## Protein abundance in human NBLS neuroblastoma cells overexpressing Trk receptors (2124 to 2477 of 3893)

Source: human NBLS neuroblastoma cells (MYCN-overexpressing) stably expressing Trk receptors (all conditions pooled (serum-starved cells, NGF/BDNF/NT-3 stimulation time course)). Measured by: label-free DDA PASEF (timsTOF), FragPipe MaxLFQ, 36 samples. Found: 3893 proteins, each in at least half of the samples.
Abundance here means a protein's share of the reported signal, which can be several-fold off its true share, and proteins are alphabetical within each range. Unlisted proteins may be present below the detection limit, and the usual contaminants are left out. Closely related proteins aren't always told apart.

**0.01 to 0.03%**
AAMP – Angio-associated migratory cell protein
ABHD10 – Palmitoyl-protein thioesterase ABHD10, mitochondrial
ACOT1 – Acyl-coenzyme A thioesterase 1
ACYP1 – Acylphosphatase-1
ADPGK – ADP-dependent glucokinase
ADPRS – ADP-ribosylhydrolase ARH3
AGL – Glycogen debranching enzyme
AIDA – Axin interactor, dorsalization-associated protein
AK3 – GTP:AMP phosphotransferase AK3, mitochondrial
ALDH1B1 – Aldehyde dehydrogenase X, mitochondrial
ANXA11 – Annexin A11
AP2M1 – AP-2 complex subunit mu
AP3B2 – AP-3 complex subunit beta-2
ARFGAP2 – ADP-ribosylation factor GTPase-activating protein 2
ARID1B – AT-rich interactive domain-containing protein 1B
ARL3 – ADP-ribosylation factor-like protein 3
ASH2L – Set1/Ash2 histone methyltransferase complex subunit ASH2
ASL – Argininosuccinate lyase
ASRGL1 – Isoaspartyl peptidase/L-asparaginase
ATL1 – Atlastin-1
ATL2 – Atlastin-2
ATP1A3 – Sodium/potassium-transporting ATPase subunit alpha-3
ATP6V0A1 – V-type proton ATPase 116 kDa subunit a 1
ATP6V0D1 – V-type proton ATPase subunit d 1
BCAT2 – Branched-chain-amino-acid aminotransferase, mitochondrial
BRCC3 – Lys-63-specific deubiquitinase BRCC36
BRD1 – Bromodomain-containing protein 1
CAMK4 – Calcium/calmodulin-dependent protein kinase type IV
CAMSAP1 – Calmodulin-regulated spectrin-associated protein 1
CAPN1 – Calpain-1 catalytic subunit
CASK – Peripheral plasma membrane protein CASK
CCDC134 – Coiled-coil domain-containing protein 134
CCDC88A – Girdin
CD2BP2 – CD2 antigen cytoplasmic tail-binding protein 2
CDC23 – Cell division cycle protein 23 homolog
CDC42BPB – Serine/threonine-protein kinase MRCK beta
CDK12 – Cyclin-dependent kinase 12
CDK5RAP3 – CDK5 regulatory subunit-associated protein 3
CFAP298 – Cilia- and flagella-associated protein 298
CHAMP1 – Chromosome alignment-maintaining phosphoprotein 1
CHCHD1 – Small ribosomal subunit protein mS37
CHD1 – Chromodomain-helicase-DNA-binding protein 1
CHD1L – Chromodomain-helicase-DNA-binding protein 1-like
CLASP2 – CLIP-associating protein 2
CLPTM1 – Putative lipid scramblase CLPTM1
CLU – Clusterin
CLUH – Clustered mitochondria protein homolog
CLVS2 – Clavesin-2
CNN2 – Calponin-2
COA6 – Cytochrome c oxidase assembly factor 6 homolog
COA7 – Cytochrome c oxidase assembly factor 7
COG3 – Conserved oligomeric Golgi complex subunit 3
COMMD3 – COMM domain-containing protein 3
COPS6 – COP9 signalosome complex subunit 6
CPD – Carboxypeptidase D
CPLX1 – Complexin-1
CPSF2 – Cleavage and polyadenylation specificity factor subunit 2
CRLF3 – Cytokine receptor-like factor 3
CRYZL1 – Quinone oxidoreductase-like protein 1
CUL4A – Cullin-4A
DBR1 – Lariat debranching enzyme
DCAF7 – DDB1- and CUL4-associated factor 7
DCX – Neuronal migration protein doublecortin
DDOST – Dolichyl-diphosphooligosaccharide--protein glycosyltransferase 48 kDa subunit
DDX19B – ATP-dependent RNA helicase DDX19B
DDX3Y – ATP-dependent RNA helicase DDX3Y
DHCR24 – Delta(24)-sterol reductase
DHPS – Deoxyhypusine synthase
DHRS7 – Dehydrogenase/reductase SDR family member 7
DHX16 – Pre-mRNA-splicing factor ATP-dependent RNA helicase DHX16
DHX37 – Probable ATP-dependent RNA helicase DHX37
DIABLO – Diablo IAP-binding mitochondrial protein
DNAJC10 – DnaJ homolog subfamily C member 10
DNAJC11 – DnaJ homolog subfamily C member 11
DNAJC13 – DnaJ homolog subfamily C member 13
EDC3 – Enhancer of mRNA-decapping protein 3
EED – Polycomb protein EED
EFNA5 – Ephrin-A5
EIF2B2 – Translation initiation factor eIF2B subunit beta
EIPR1 – EARP and GARP complex-interacting protein 1
ELL3 – RNA polymerase II elongation factor ELL3
ELOA – Elongin-A
EMG1 – Ribosomal RNA small subunit methyltransferase NEP1
ESF1 – ESF1 homolog
EXOC8 – Exocyst complex component 8
EXOSC1 – Exosome complex component CSL4
EXOSC3 – Exosome complex component RRP40
FADS2 – Acyl-CoA 6-desaturase
FAHD1 – Oxaloacetate tautomerase FAHD1, mitochondrial
FAM50A – Protein FAM50A
FAM91A1 – Protein FAM91A1
FARP1 – FERM, ARHGEF and pleckstrin domain-containing protein 1
FNBP1L – Formin-binding protein 1-like
G6PC3 – Glucose-6-phosphatase 3
GABPA – GA-binding protein alpha chain
GALE – UDP-glucose 4-epimerase
GATA2 – Endothelial transcription factor GATA-2
GCH1 – GTP cyclohydrolase 1
GEMIN2 – Gem-associated protein 2
GET4 – Golgi to ER traffic protein 4 homolog
GFM2 – Ribosome-releasing factor 2, mitochondrial
GGA3 – ADP-ribosylation factor-binding protein GGA3
GID8 – Glucose-induced degradation protein 8 homolog
GIT1 – ARF GTPase-activating protein GIT1
GLRX3 – Glutaredoxin-3
GNAI2 – Guanine nucleotide-binding protein G(i) subunit alpha-2
GNS – N-acetylglucosamine-6-sulfatase
GOLGA2 – Golgin subfamily A member 2
GPALPP1 – GPALPP motifs-containing protein 1
GPAT4 – Glycerol-3-phosphate acyltransferase 4
GSE1 – Genetic suppressor element 1
GSK3B – Glycogen synthase kinase-3 beta
GTF3C2 – General transcription factor 3C polypeptide 2
HBS1L – HBS1-like protein
HEATR1 – HEAT repeat-containing protein 1
HIP1R – Huntingtin-interacting protein 1-related protein
HIRIP3 – HIRA-interacting protein 3
HLTF – Helicase-like transcription factor
HPCAL1 – Hippocalcin-like protein 1
HSD17B11 – Estradiol 17-beta-dehydrogenase 11
HSPA4L – Heat shock 70 kDa protein 4L
HTT – Huntingtin
IDE – Insulin-degrading enzyme
IDH3G – Isocitrate dehydrogenase [NAD] subunit gamma, mitochondrial
INTS3 – Integrator complex subunit 3
ISG20L2 – Interferon-stimulated 20 kDa exonuclease-like 2
ITPR1 – Inositol 1,4,5-trisphosphate-gated calcium channel ITPR1
IVD – Isovaleryl-CoA dehydrogenase, mitochondrial
KIAA1143 – Uncharacterized protein KIAA1143
KLC2 – Kinesin light chain 2
KLC4 – Kinesin light chain 4
KRAS – GTPase KRas
KRI1 – Protein KRI1 homolog
L2HGDH – L-2-hydroxyglutarate dehydrogenase, mitochondrial
LARP7 – La-related protein 7
LCP1 – Plastin-2
LDAH – Lipid droplet-associated hydrolase
LIMCH1 – LIM and calponin homology domains-containing protein 1
LLGL1 – Lethal(2) giant larvae protein homolog 1
LLPH – Protein LLP homolog
LMCD1 – LIM and cysteine-rich domains protein 1
LRPAP1 – Alpha-2-macroglobulin receptor-associated protein
LRRC41 – Leucine-rich repeat-containing protein 41
LRRFIP1 – Leucine-rich repeat flightless-interacting protein 1
LYN – Tyrosine-protein kinase Lyn
LYRM7 – Complex III assembly factor LYRM7
MAGEB2 – Melanoma-associated antigen B2
MAN2B1 – Lysosomal alpha-mannosidase
MAP1S – Microtubule-associated protein 1S
MAPK14 – Mitogen-activated protein kinase 14
MAT2B – Methionine adenosyltransferase 2 subunit beta
MCFD2 – Multiple coagulation factor deficiency protein 2
MED15 – Mediator of RNA polymerase II transcription subunit 15
MED31 – Mediator of RNA polymerase II transcription subunit 31
METTL13 – eEF1A lysine and N-terminal methyltransferase
MFSD9 – Major facilitator superfamily domain-containing protein 9
MGMT – Methylated-DNA--protein-cysteine methyltransferase
MMS19 – MMS19 nucleotide excision repair protein homolog
MORF4L1 – Mortality factor 4-like protein 1
MRE11 – Double-strand break repair protein MRE11
MRPL14 – Large ribosomal subunit protein uL14m
MRPL17 – Large ribosomal subunit protein bL17m
MRPL18 – Large ribosomal subunit protein uL18m
MRPL20 – Large ribosomal subunit protein bL20m
MRPL24 – Large ribosomal subunit protein uL24m
MRPL47 – Large ribosomal subunit protein uL29m
MRPL53 – Large ribosomal subunit protein mL53
MRPL58 – Large ribosomal subunit protein mL62
MRPS24 – Small ribosomal subunit protein uS3m
MRPS25 – Small ribosomal subunit protein mS25
MRPS26 – Small ribosomal subunit protein mS26
MRPS5 – Small ribosomal subunit protein uS5m
MSH6 – DNA mismatch repair protein Msh6
MTA1 – Metastasis-associated protein MTA1
MTA3 – Metastasis-associated protein MTA3
MTDH – Protein LYRIC
MTG1 – Mitochondrial ribosome-associated GTPase 1
MVD – Diphosphomevalonate decarboxylase
MYO9B – Unconventional myosin-IXb
NAXE – NAD(P)H-hydrate epimerase
NDUFS5 – NADH dehydrogenase [ubiquinone] iron-sulfur protein 5
NEFL – Neurofilament light polypeptide
NHLRC2 – NHL repeat-containing protein 2
NOL9 – Polynucleotide 5'-hydroxyl-kinase NOL9
NOP14 – Nucleolar protein 14
NOP9 – Nucleolar protein 9
NUDCD3 – NudC domain-containing protein 3
NUP35 – Nucleoporin NUP35
OGDH – 2-oxoglutarate dehydrogenase complex component E1
ORC4 – Origin recognition complex subunit 4
OSBP – Oxysterol-binding protein 1
OSBPL1A – Oxysterol-binding protein-related protein 1
OSBPL9 – Oxysterol-binding protein-related protein 9
PACSIN3 – Protein kinase C and casein kinase substrate in neurons protein 3
PAIP1 – Polyadenylate-binding protein-interacting protein 1
PBDC1 – Protein PBDC1
PCOLCE – Procollagen C-endopeptidase enhancer 1
PDHX – Pyruvate dehydrogenase protein X component, mitochondrial
PDLIM1 – PDZ and LIM domain protein 1
PDXP – Chronophin
PGM3 – Phosphoacetylglucosamine mutase
PGRMC2 – Membrane-associated progesterone receptor component 2
PHAX – Phosphorylated adapter RNA export protein
PHF3 – PHD finger protein 3
PLS3 – Plastin-3
PLXNB2 – Plexin-B2
PNKP – Bifunctional polynucleotide phosphatase/kinase
POLD1 – DNA polymerase delta catalytic subunit
POLR2K – DNA-directed RNA polymerases I, II, and III subunit RPABC4
POP4 – Ribonuclease P protein subunit p29
PPHLN1 – Periphilin-1
PPP1R18 – Phostensin
PPP1R9A – Neurabin-1
PPP3R1 – Calcineurin subunit B type 1
PPP4R3A – Serine/threonine-protein phosphatase 4 regulatory subunit 3A
PRKCI – Protein kinase C iota type
PTPN11 – Tyrosine-protein phosphatase non-receptor type 11
PTPRF – Receptor-type tyrosine-protein phosphatase F
QPRT – Nicotinate-nucleotide pyrophosphorylase [carboxylating]
QTRT2 – Queuine tRNA-ribosyltransferase accessory subunit 2
RAB1A – Ras-related protein Rab-1A
RABL6 – Rab-like protein 6
RBFOX2 – RNA binding protein fox-1 homolog 2
RBM4 – RNA-binding protein 4
RBM6 – RNA-binding protein 6
RCL1 – RNA 3'-terminal phosphate cyclase-like protein
RDX – Radixin
REEP5 – Receptor expression-enhancing protein 5
REPS1 – RalBP1-associated Eps domain-containing protein 1
RFC1 – Replication factor C subunit 1
RFC2 – Replication factor C subunit 2
RHOG – Rho-related GTP-binding protein RhoG
RIMOC1 – RAB7A-interacting MON1-CCZ1 complex subunit 1
RING1 – E3 ubiquitin-protein ligase RING1
RNASEH2C – Ribonuclease H2 subunit C
RNF5 – E3 ubiquitin-protein ligase RNF5
RNF7 – RING-box protein 2
ROCK2 – Rho-associated protein kinase 2
ROMO1 – Reactive oxygen species modulator 1
RPL31 – Large ribosomal subunit protein eL31
RPRD1A – Regulation of nuclear pre-mRNA domain-containing protein 1A
RRBP1 – Ribosome-binding protein 1
RTN3 – Reticulon-3
SAMM50 – Sorting and assembly machinery component 50 homolog
SCRIB – Protein scribble homolog
SCRN3 – Secernin-3
SDF2L1 – Stromal cell-derived factor 2-like protein 1
SEPTIN5 – Septin-5
SERF2 – Small EDRK-rich factor 2
SERPINB6 – Serpin B6
SH2B1 – SH2B adapter protein 1
SH3GLB1 – Endophilin-B1
SH3GLB2 – Endophilin-B2
SKIC2 – Superkiller complex protein 2
SLC25A29 – Mitochondrial basic amino acids transporter
SLC30A9 – Proton-coupled zinc antiporter SLC30A9, mitochondrial
SLC39A6 – Zinc transporter ZIP6
SNX1 – Sorting nexin-1
SOAT1 – Sterol O-acyltransferase 1
SPAG7 – Sperm-associated antigen 7
SRSF5 – Serine/arginine-rich splicing factor 5
STAM – Signal transducing adapter molecule 1
STAMBP – STAM-binding protein
STAU2 – Double-stranded RNA-binding protein Staufen homolog 2
STMN2 – Stathmin-2
SUCLA2 – Succinate--CoA ligase [ADP-forming] subunit beta, mitochondrial
SYNE2 – Nesprin-2
TARS2 – Threonine--tRNA ligase, mitochondrial
TBC1D15 – TBC1 domain family member 15
TBC1D5 – TBC1 domain family member 5
TCF20 – Transcription factor 20
THEM6 – Protein THEM6
THOC5 – THO complex subunit 5
THY1 – Thy-1 membrane glycoprotein
THYN1 – Thymocyte nuclear protein 1
TIMM29 – Mitochondrial import inner membrane translocase subunit Tim29
TMA7 – Translation machinery-associated protein 7
TOMM22 – Mitochondrial import receptor subunit TOM22 homolog
TOMM6 – Mitochondrial import receptor subunit TOM6 homolog
TP53I3 – Quinone oxidoreductase PIG3
TP53RK – EKC/KEOPS complex subunit TP53RK
TPX2 – Targeting protein for Xklp2
TRMT1 – tRNA (guanine(26)-N(2))-dimethyltransferase
TRMT1L – tRNA (guanine(27)-N(2))-dimethyltransferase
TSNAX – Translin-associated protein X
TSPAN6 – Tetraspanin-6
TSSC4 – U5 small nuclear ribonucleoprotein TSSC4
TTI1 – TELO2-interacting protein 1 homolog
TUBG1 – Tubulin gamma-1 chain
TUBGCP2 – Gamma-tubulin complex component 2
TUT1 – Speckle targeted PIP5K1A-regulated poly(A) polymerase
TWF1 – Twinfilin-1
TXNDC9 – Thioredoxin domain-containing protein 9
TXNL4A – Thioredoxin-like protein 4A
UBA5 – Ubiquitin-like modifier-activating enzyme 5
UBE2G2 – Ubiquitin-conjugating enzyme E2 G2
UBE2T – Ubiquitin-conjugating enzyme E2 T
URI1 – Unconventional prefoldin RPB5 interactor 1
UTP15 – U3 small nucleolar RNA-associated protein 15 homolog
UTP3 – Something about silencing protein 10
VDAC3 – Non-selective voltage-gated ion channel VDAC3
VWA8 – von Willebrand factor A domain-containing protein 8
WAC – WW domain-containing adapter protein with coiled-coil
WASHC2A – WASH complex subunit 2A
WDCP – WD repeat and coiled-coil-containing protein
WDHD1 – WD repeat and HMG-box DNA-binding protein 1
WDR46 – WD repeat-containing protein 46
WDR74 – WD repeat-containing protein 74
XPO4 – Exportin-4
YME1L1 – ATP-dependent zinc metalloprotease YME1L1
ZC3H13 – Zinc finger CCCH domain-containing protein 13
ZC3HAV1 – Zinc finger CCCH-type antiviral protein 1
ZFPL1 – Zinc finger protein-like 1
ZNF280D – Zinc finger protein 280D
ZNF622 – Cytoplasmic 60S subunit biogenesis factor ZNF622
ZW10 – Centromere/kinetochore protein zw10 homolog

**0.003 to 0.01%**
ABCF3 – ATP-binding cassette sub-family F member 3
AKAP13 – A-kinase anchor protein 13
ARHGAP35 – Rho GTPase-activating protein 35
ARRB2 – Beta-arrestin-2
BACC1 – BPTF-associated chromatin complex component 1
CEP55 – Centrosomal protein of 55 kDa
CNP – 2',3'-cyclic-nucleotide 3'-phosphodiesterase
DDX10 – Probable ATP-dependent RNA helicase DDX10
DLG1 – Disks large homolog 1
DNAAF5 – Dynein axonemal assembly factor 5
DNAJC9 – DnaJ homolog subfamily C member 9
GSN – Gelsolin
ISY1 – Pre-mRNA-splicing factor ISY1 homolog
KIF22 – Kinesin-like protein KIF22
KIFC1 – Kinesin-like protein KIFC1
LPIN1 – Phosphatidate phosphatase LPIN1
MAP4K5 – Mitogen-activated protein kinase kinase kinase kinase 5
MARCHF5 – E3 ubiquitin-protein ligase MARCHF5
MAX – Protein max
METTL14 – N(6)-adenosine-methyltransferase non-catalytic subunit METTL14
MOB1B – MOB kinase activator 1B
MOCS3 – Adenylyltransferase and sulfurtransferase MOCS3
MRPL43 – Large ribosomal subunit protein mL43
MRPS18B – Small ribosomal subunit protein mS40
NAT14 – Probable N-acetyltransferase 14
NCK1 – SH2/SH3 adapter protein NCK1
NDUFA11 – NADH dehydrogenase [ubiquinone] 1 alpha subcomplex subunit 11
NIT2 – Omega-amidase NIT2
NRM – Nurim
PPP3CA – Protein phosphatase 3 catalytic subunit alpha
PPP4R2 – Serine/threonine-protein phosphatase 4 regulatory subunit 2
PSME4 – Proteasome activator complex subunit 4
SBDS – Ribosome maturation protein SBDS
STAG1 – Cohesin subunit SA-1
TFAP2B – Transcription factor AP-2-beta
VASP – Vasodilator-stimulated phosphoprotein
VIPAS39 – Spermatogenesis-defective protein 39 homolog
WDR70 – WD repeat-containing protein 70